== Anti-TeTox scFv (A2KBC8), Homo sapiens ==

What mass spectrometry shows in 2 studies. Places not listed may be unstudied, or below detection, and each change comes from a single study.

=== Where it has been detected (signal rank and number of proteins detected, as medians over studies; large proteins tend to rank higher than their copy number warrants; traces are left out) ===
* meninges: rank 780 of 2400 (1 study)
* meningioma: rank 1200 of 2100 (1 study)
* A549 cells: rank 5600 of 8200 (1 study)